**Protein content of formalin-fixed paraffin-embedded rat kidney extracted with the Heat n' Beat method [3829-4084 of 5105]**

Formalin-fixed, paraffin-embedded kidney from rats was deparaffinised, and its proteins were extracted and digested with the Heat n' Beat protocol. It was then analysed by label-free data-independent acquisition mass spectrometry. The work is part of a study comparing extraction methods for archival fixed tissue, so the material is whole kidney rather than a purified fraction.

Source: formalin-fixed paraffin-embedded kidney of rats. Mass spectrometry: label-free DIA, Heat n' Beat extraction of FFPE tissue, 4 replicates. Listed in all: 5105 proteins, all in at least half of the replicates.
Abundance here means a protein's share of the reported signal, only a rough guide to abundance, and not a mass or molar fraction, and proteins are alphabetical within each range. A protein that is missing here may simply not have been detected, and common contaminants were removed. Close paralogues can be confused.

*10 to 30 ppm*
Abi2 (Abl-interactor 2); Acbd5 (Acyl-CoA-binding domain-containing protein 5); Adap2 (Arf-GAP with dual PH domain-containing protein 2); Alkbh3 (Alpha-ketoglutarate-dependent dioxygenase alkB homolog 3); Arl15 (ADP-ribosylation factor like GTPase 15); Arl8a (ADP-ribosylation factor like GTPase 8A); Atl1 (Atlastin-1); Atp6v1c2 (V-type proton ATPase subunit C 2); Bbs1; Borcs6 (BLOC-1-related complex subunit 6); Borcs7; C5h1orf50 (Similar to human chromosome 1 open reading frame 50); Cadm1 (Cell adhesion molecule 1); Carm1 (Histone-arginine methyltransferase CARM1).
Castor1 (Cytosolic arginine sensor for mTORC1 subunit 1); Cc2d1a (Coiled-coil and C2 domain-containing protein 1A); Cd2bp2 (CD2 antigen cytoplasmic tail-binding protein 2); Cdk11b (Cyclin-dependent kinase 11B); Cdk6 (cyclin-dependent kinase); Cert1 (Ceramide transfer protein); Clcnkb (Chloride channel protein ClC-Kb); Cnot2; Cnot7; Cnot9 (CCR4-NOT transcription complex subunit 9); Crtap (Cartilage associated protein); Csnk2a2 (Casein kinase II subunit alpha); Cul4a; Cwf19l1 (CWF19-like protein 1).
Cxadr (Coxsackievirus and adenovirus receptor homolog); Cyp2d4 (Cytochrome P450 2D4); Ddx43 (RNA helicase); Dmac2l (ATP synthase subunit s, mitochondrial); Dnaaf5 (Dynein, axonemal, assembly factor 5); Dnah1 (Dynein axonemal heavy chain 1); Dnajc10 (DnaJ homolog subfamily C member 10); Dpf2 (Double PHD fingers 2); Dusp23 (Dual specificity protein phosphatase 23); Dynlt1 (Dynein light chain Tctex-type 1); Exosc2 (Exosome complex component RRP4); Fam114a1 (Family with sequence similarity 114, member A1); Fcsk (Fucose kinase); Fdft1 (Squalene synthase).
Fibp (FGF1 intracellular binding protein); Fnbp1l (Formin-binding protein 1-like); Frmd8 (FERM domain-containing protein 8); Ggcx (Vitamin K-dependent gamma-carboxylase); Git2 (ARF GTPase-activating protein GIT2); Gmfg (Glia maturation factor gamma); Grk2 (Beta-adrenergic receptor kinase 1); Grwd1 (Glutamate-rich WD repeat-containing protein 1); Hexim1 (Protein HEXIM1); Hmgcs2 (Hydroxymethylglutaryl-CoA synthase, mitochondrial); Hmox1 (Heme oxygenase 1); Irf2bp2 (Interferon regulatory factor 2 binding protein 2); Itm2b (Integral membrane protein 2B); Klc1 (Kinesin light chain 1).
Kpna2 (Importin subunit alpha); Lias (Lipoyl synthase, mitochondrial); Lipa (Lysosomal acid lipase/cholesteryl ester hydrolase); Lmf2 (Lipase maturation factor 2); Mcm6 (DNA replication licensing factor MCM6); Mob2 (MOB kinase activator 2); Mrpl27; Mrps31 (Small ribosomal subunit protein mS31); Mta1 (Metastasis-associated protein MTA1); Naa35 (N-alpha-acetyltransferase 35, NatC auxiliary subunit); Naaa (N-acylethanolamine-hydrolyzing acid amidase); Nadsyn1 (Glutamine-dependent NAD(+) synthetase); Nif3l1 (NIF3-like protein 1); Nop10 (H/ACA ribonucleoprotein complex subunit 3).
Nop2 (Nucleolar protein 1); Nr3c1 (Glucocorticoid receptor); Nudcd1 (NudC domain-containing protein 1); Nudcd3 (NudC domain containing 3); Nup107 (Nuclear pore complex protein Nup107); Nup160 (Nucleoporin 160); Nup88 (Nuclear pore complex protein Nup88); Optn (Optineurin); Osbpl3 (Oxysterol-binding protein); Otud4 (ubiquitinyl hydrolase 1); Pabpc2 (Poly(A) binding protein, cytoplasmic 2); Paxx (PAXX, non-homologous end joining factor); Pdp1 ([Pyruvate dehydrogenase [acetyl-transferring]]-phosphatase 1, mitochondrial); Pds5b (Sister chromatid cohesion protein PDS5 homolog B).
Pes1 (Pescadillo homolog); Pgd; Pigk (GPI-anchor transamidase); Pigr (Polymeric immunoglobulin receptor); Pih1d1 (PIH1 domain-containing protein 1); Pik3c3 (Phosphatidylinositol 3-kinase catalytic subunit type 3); Pip4k2a (Phosphatidylinositol 5-phosphate 4-kinase type-2 alpha); Pkp2 (Plakophilin-2); Plin2 (Perilipin); Pnkd; Ppp1r21; Prkca (Protein kinase C alpha type); Pycard (PYD and CARD domain containing); Rap2a.
Rbm17 (Splicing factor 45); Rdh13 (NADP-retinol dehydrogenase); Rnf126; Rnf20; RT1-DMa (RT1 class II, locus DMa); Safb2 (Scaffold attachment factor B2); Sbno1 (Protein strawberry notch homolog 1); Sdhaf1 (Succinate dehydrogenase assembly factor 1, mitochondrial); Sdsl (Serine dehydratase-like); Sel1l (SEL1L adaptor subunit of SYVN1 ubiquitin ligase); Selenop (Selenoprotein P); Shroom3 (Shroom family member 3); Sin3a (Paired amphipathic helix protein Sin3a); Slc16a4 (Monocarboxylate transporter 5).
Slc4a2 (Anion exchange protein 2); Smc4 (Structural maintenance of chromosomes protein); Snrpc (U1 small nuclear ribonucleoprotein C); Sqstm1 (Sequestosome-1); Strbp (Spermatid perinuclear RNA-binding protein); Stx16 (Syntaxin 16); Stxbp1 (Syntaxin-binding protein 1); Sun1 (Sad1 and UNC84 domain containing 1); Syvn1 (E3 ubiquitin-protein ligase synoviolin); Tacc3 (Transforming, acidic coiled-coil containing protein 3); Tbc1d23 (TBC1 domain family member 23); Thoc5 (THO complex subunit 5 homolog); Tmod1 (Tropomodulin-1); Trafd1 (TRAF-type zinc finger domain-containing protein 1).
Trappc8 (Trafficking protein particle complex subunit 8); Ubac1 (Ubiquitin-associated domain-containing protein 1); Ubl7 (Ubiquitin-like 7); Ufsp2 (Ufm1-specific protease 2); Uros (Uroporphyrinogen III synthase); Use1 (Vesicle transport protein USE1); Vps52 (Vacuolar protein sorting-associated protein 52 homolog); Wipf1 (WAS/WASL-interacting protein family member 1); Xpo5 (Exportin-5); Zdhhc13; Zpr1 (Zinc finger protein ZPR1).

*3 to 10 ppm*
Abca3 (Phospholipid-transporting ATPase ABCA3); AC109542.1; Acsl5 (Long-chain-fatty-acid--CoA ligase); Agfg2 (ArfGAP with FG repeats 2); Arhgef17 (Rho guanine nucleotide exchange factor 17); Arhgef28 (Rho guanine nucleotide exchange factor 28); Bicd2 (BICD cargo adaptor 2); Brcc3 (Lys-63-specific deubiquitinase BRCC36); Bsdc1 (BSD domain containing 1); C8b (Complement component C8 beta chain); Camlg (Guided entry of tail-anchored proteins factor CAMLG); Caskin2 (Caskin-2); Ccdc50 (Coiled-coil domain-containing protein 50); Cd48 (CD48 antigen); Cd74 (H-2 class II histocompatibility antigen gamma chain); Cdc42bpg (non-specific serine/threonine protein kinase); Cfdp1 (Craniofacial development protein 1); Clasp2 (Cytoplasmic linker associated protein 2); Clic2 (Chloride intracellular channel protein 2); Cog5 (Conserved oligomeric Golgi complex subunit 5); Cpd (Carboxypeptidase D); Cyp20a1 (Cytochrome P450 20A1); Derpc (Decreased expression in renal and prostate cancer protein).
Dnajc9 (DnaJ heat shock protein family (Hsp40) member C9); Dohh (Deoxyhypusine hydroxylase); Dus3l (tRNA-dihydrouridine(47) synthase [NAD(P)(+)]-like); Dvl1 (Segment polarity protein dishevelled homolog DVL-1); Elmo2 (Engulfment and cell motility 2); Emc3 (ER membrane protein complex subunit 3); Exosc5 (Exosome component 5); Exosc7 (Ribosomal RNA-processing protein 42); Fam210a (Protein FAM210A); Fars2 (Phenylalanine--tRNA ligase, mitochondrial); Fmnl3 (Formin-like 3); Foxred1 (FAD-dependent oxidoreductase domain-containing protein 1); Frg1; Gale (UDP-glucose 4-epimerase); Glrx (Glutaredoxin-1); Gosr1 (Golgi SNAP receptor complex member 1); Gramd1a (Protein Aster-A); Gtpbp3 (5-taurinomethyluridine-[tRNA] synthase subunit GTPB3, mitochondrial); Heatr5b (HEAT repeat-containing protein 5B); Higd2a (HIG1 hypoxia inducible domain family, member 2A); Hnf1b (Hepatocyte nuclear factor 1-beta); Htatsf1 (17S U2 SnRNP complex component HTATSF1); Hycc2 (Hyccin PI4KA lipid kinase complex subunit 2).
Itga7 (Integrin subunit alpha 7); Itgb2 (Integrin beta); Itsn1 (Intersectin-1); Limd2 (LIM domain-containing protein 2); Luzp1 (Leucine zipper protein 1); Mapk9 (Mitogen-activated protein kinase 9); Mea1 (Male-enhanced antigen 1); Mios (Meiosis regulator for oocyte development); Mre11 (Double-strand break repair protein MRE11); Mtfp1; Nectin3; Nelfb (Negative elongation factor complex member B); Nfkb1 (Nuclear factor NF-kappa-B p105 subunit); Nub1 (NEDD8 ultimate buster 1); Nup214 (Nucleoporin 214); Nup50 (Nuclear pore complex protein Nup50); Oxa1l; Pard3 (Partitioning defective 3 homolog); Parg (poly(ADP-ribose) glycohydrolase); Pde5a (Phosphodiesterase); Pglyrp2 (Peptidoglycan recognition protein 2); Pik3r1; Plcd1.
Ppig (Peptidyl-prolyl cis-trans isomerase G); Ptprm (protein-tyrosine-phosphatase); Rab12 (Ras-related protein Rab-12); Rab3ip (Rab-3A-interacting protein); Rac2 (small monomeric GTPase); Ranbp10 (RAN binding protein 10); Rap1gap (Rap1 GTPase-activating protein); Rap2b (Ras-related protein Rap-2b); Rmdn2 (Regulator of microtubule dynamics protein 2); Rp2 (Protein XRP2); Rps4x-ps13 (Small ribosomal subunit protein eS4); Rps6ka4 (Ribosomal protein S6 kinase); Rusf1 (RUS family member 1); Sart1 (U4/U6.U5 tri-snRNP-associated protein 1); Sbf1 (SET binding factor 1); Scyl1 (N-terminal kinase-like protein); Sdf2 (Stromal cell derived factor 2); Sfr1 (Swi5-dependent recombination DNA repair protein 1 homolog); Sh3kbp1 (SH3 domain-containing kinase-binding protein 1); Skic2; Slain2 (SLAIN motif family, member 2); Slc22a13 (Solute carrier family 22 member 13); Smndc1 (Survival of motor neuron-related-splicing factor 30).
Spa17; Srcin1 (SRC kinase signaling inhibitor 1); Ssu72 (RNA polymerase II subunit A C-terminal domain phosphatase SSU72); Strn4 (Striatin 4); Stx5 (Syntaxin-5); Supt6h (Transcription elongation factor SPT6); Svil (Supervillin); Synpo2; Tap1 (Antigen peptide transporter 1); Thoc1 (THO complex subunit 1); Tmem14c (Transmembrane protein 14C); Tnpo2 (Transportin 2); Tnpo3 (Transportin 3); Top3b (DNA topoisomerase); Tssc4 (U5 small nuclear ribonucleoprotein TSSC4); Tubal3 (Tubulin alpha chain); Txnl4a (Thioredoxin-like protein); Ube2g2; Ubtf (Nucleolar transcription factor 1); Ubxn6 (UBX domain protein 6); Usp19 (Ubiquitin carboxyl-terminal hydrolase 19); Usp4 (Ubiquitin carboxyl-terminal hydrolase 4); Usp8 (Ubiquitin carboxyl-terminal hydrolase 8).
Ust5r (Integral membrane transport protein UST5r); Wdr44 (WD repeat-containing protein 44); Wdr45b (WD repeat domain phosphoinositide-interacting protein 3); Zc3hav1 (Zinc finger CCCH-type antiviral protein 1).